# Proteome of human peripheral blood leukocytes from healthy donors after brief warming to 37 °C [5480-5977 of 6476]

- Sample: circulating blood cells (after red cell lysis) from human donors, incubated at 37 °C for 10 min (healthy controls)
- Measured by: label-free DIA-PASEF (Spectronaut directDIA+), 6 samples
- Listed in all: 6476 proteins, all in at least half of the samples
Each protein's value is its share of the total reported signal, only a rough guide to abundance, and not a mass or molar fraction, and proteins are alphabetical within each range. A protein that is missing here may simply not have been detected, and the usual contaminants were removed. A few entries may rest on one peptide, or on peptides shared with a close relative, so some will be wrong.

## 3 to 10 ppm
- ACTL9
- ADAM15
- ADGRG1
- AFG1L
- AKAP10
- APOC3
- APOF
- APOL1
- APTX
- ARHGAP35
- ARHGEF5
- ARL6IP4
- ASF1A
- ATF7IP
- BLTP2
- BSDC1
- BYSL
- C3AR1
- CCDC69
- CCN2
- CD28
- CD8A
- CDK17
- CGAS
- CMTM5
- CNOT4
- COA4
- COQ6
- COQ7
- COX6A1
- CROCC
- CTNNBIP1
- CWC15
- CYP20A1
- DDX27
- DDX59
- DEFA3
- DENND4A
- DENND6A
- DHRS11
- DHRS7B
- DHX8
- DNAJB14
- DNAJC21
- DNTTIP2
- DSN1
- EFEMP1
- EIF1AY
- ELAPOR1
- ENSA
- EPB41L3
- EPC1
- FOXO3
- GON7
- GPR141
- GYPA
- HDAC7
- HLA-DMA
- HSPBAP1
- IFIH1
- IGHV3-49
- IL18R1
- INTS12
- INTS8
- IPO11
- IREB2
- IRS2
- JUNB
- LAT
- LETMD1
- LOC728743
- LRRC8A
- MACO1
- MACROH2A2
- MAIP1
- MAN1B1
- MAZ
- MCM7
- ME1
- METTL5
- MGAT2
- Mgu
- MPP7
- MRPL15
- MRPL20
- MRPL3
- MRPS10
- MRPS21
- MTFMT
- NCAPD2
- NECTIN2
- NF2
- NFKBIE
- NFS1
- NLN
- NOC2L
- NOP14
- NOTCH2
- PAN2
- PEAR1
- PHF2
- PIK3R3
- PIK3R6
- PIKFYVE
- PLCB4
- PLEKHG3
- PLXNB3
- PMF1
- POLR1B
- POLR2F
- POM121C/POM121
- PPP1R10
- PPP1R11
- PRKAR1B
- PRKRIP1
- PTGR3
- PWP2
- QRSL1
- RAB11FIP3
- RAB20
- RAB29
- RASSF3
- RBBP6
- RGS3
- RMND1
- RNASEL
- RNF170
- RNF25
- RPP38
- RSRC2
- SCAI
- SCARF1
- SCO1
- SERPINH1
- SGK3
- SIGIRR
- SIRT6
- SLC1A5
- SLC25A44
- SLC31A1
- SLC36A1
- SLC38A10
- SMARCD1
- SMCR8
- SMG1
- SMIM5
- SMTN
- SNX8
- SP140
- SP2
- SPEN
- SSBP2
- SSH1
- STRADA
- STUM
- SUMF1
- TARM1
- TBCK
- TCP11L1
- TDRP
- TIGAR
- TMEM201
- TMEM222
- TMEM38B
- TRPM2
- TUSC2
- UACA
- UBE2F
- UBE2J1
- UQCR10
- USP28
- UTP18
- UXS1
- WASH6P
- WASHC2C
- WDR59
- YJU2
- YPEL5
- YTHDF2
- ZNF428
- ZNF516

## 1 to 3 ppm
- ABL1
- ACP5
- ACTR8
- AFAP1
- AFTPH
- AKAP8L
- AKTIP
- ALKBH4
- AMT
- AP5S1
- AP5Z1
- ARSD
- ATAD1
- ATG16L2
- ATG2B
- ATG4A
- ATP7A
- ATXN2
- BAG4
- BANP
- BCKDK
- BCL7B
- BIN3
- BMS1
- BOP1
- BRI3
- BRIX1
- BSPRY
- BTN3A1
- C17orf75
- C8A
- CAMK4
- CAPN3
- CASP12
- CCDC186
- CCDC28A
- CCDC71L
- CCN3
- CD2
- CD22
- CD69
- CDC27
- CDK14
- CDK7
- CDKAL1
- CENPV
- CEP131
- CHCHD6
- CHD1
- CHEK2
- CHST12
- CLN6
- CMSS1
- CNTROB
- COX17
- CPA3
- CRACD
- CRTAP
- CTNNA1
- DCAF6
- DDHD2
- DDX49
- DENND2D
- DFFB
- DGAT1
- DGKQ
- DHRSX
- DHTKD1
- DNAL1
- DNMT3A
- DPH6
- DTD2
- DUS2
- ECHDC3
- EHMT2
- EIF1AD
- ELL
- ENDOG
- EP400
- ERC1
- EXOC6B
- EXOSC5
- FAF2
- FAM111A
- FAM151B
- FAM3A
- FAM76A
- FARS2
- FGFBP2
- FLCN
- FNTB
- FOLR3
- FOS
- FSTL1
- GADD45GIP1
- GAMT
- GATM
- GIGYF1
- GIMAP6
- GNL3
- GOSR2
- GPR149
- GPS2
- GSAP
- GSPT2
- GSTM4
- GTF2H4
- HACD2
- HACE1
- HAUS7
- HDAC5
- HLA-DQA1
- HMCES
- HPS6
- HS2ST1
- IFI44
- IFRD1
- IGHG4
- IGHV4-4/IGHV4-30-2/IGHV4-61/…
- IGKV2D-24/IGKV2-24
- IGLV3-25
- IL6R
- IL6ST
- JOSD2
- KCTD18
- KLHL2
- KNTC1
- LEPROT
- LILRB4
- LIMA1
- LIN37
- LPCAT4
- LRIF1
- LRRC14
- LSG1
- LSM14B
- LYRM7
- LZTR1
- MAP4K2
- MARCHF5
- MCL1
- MCM4
- MED12
- MED28
- MEF2C
- MGAT5
- MIB1
- MICALL2
- MRGBP
- MRPL35
- MRPS12
- MRPS25
- MRPS30
- MRPS31
- MRPS33
- MRPS35
- MT-CO3
- MTFR1L
- MTHFD1L
- MTHFSD
- NAA38
- NCAPG
- NCOA1
- NCOA6
- NEMP1
- NFATC2IP
- NFATC3
- NFX1
- NIPSNAP3B
- NKTR
- NLRP1
- NMNAT3
- NMRAL1
- NOCT
- NR2C2
- NSMCE2
- NUBP1
- NUDT14
- NUDT9
- NXT1
- OMA1
- ORC2
- ORC3
- OSBPL3
- PACS2
- PAXIP1
- PCM1
- PELI2
- PGAP6
- PI4KB
- PIK3R2
- PLCL1
- PLEKHA1
- PLSCR3
- PLSCR4
- PMS2P11
- POTEF
- POU2F1
- PPFIBP2
- PPP1R3B
- PPP1R8
- PRDM10
- PTGR2
- PUM1
- PUM2
- RAB3IP
- RALGAPA1
- RANBP6
- RARRES2
- RB1CC1
- RBFA
- RBM15
- RBM4
- RBMX2
- RCAN1
- RCL1
- RELB
- RFC1
- RFESD
- RFK
- RGPD5
- RHBDD1
- RIOX2
- RLIG1
- RNF11
- RNF2
- RPUSD2
- S100A6
- SAAL1
- SAP30
- SARG
- SCAF8
- SCML2
- SDAD1
- SDF2
- SDR39U1
- SERPINA3
- SETDB1
- SFSWAP
- SFT2D3
- SIGLEC8
- SLA2
- SLC12A2
- SLC16A1
- SLC25A36/SLC25A33
- SLC30A6
- SLC35A1
- SLC35E1
- SLC41A3
- SLC66A2
- SLC66A3
- SMC6
- SNX13
- SPG7
- SPHK1
- SPIN1
- SPOCK2
- SPPL2B
- SPTY2D1
- SRSF5
- SS18L1
- ST14
- STARD3
- STAT4
- STAU2
- SYNJ2BP
- TAF5L
- TAF6
- TATDN3
- TBC1D22B
- TBL3
- TBRG4
- TCF25
- TEC
- TFPI
- TGFBI
- TGFBR2
- THOC7
- TMEM128
- TMEM175
- TMEM219
- TMEM259
- TMEM41A
- TMEM87A
- TNFRSF1A
- TOMM40L
- TRAF3
- TRERF1
- TRIAP1
- TRIP6
- TSC1
- TSC22D1
- TSEN15
- TSPAN31
- TUBGCP5
- TYK2
- UBAP1
- UCKL1
- ULK3
- UPRT
- UTP4
- VEGFC
- VIL1
- XAF1
- XPA
- ZC3H13
- ZC3H18
- ZC3H7B
- ZDHHC18
- ZFAND6
- ZMIZ1
- ZMYM2
- ZMYM3
- ZNF136
- ZNF189
- ZNF276
- ZNF687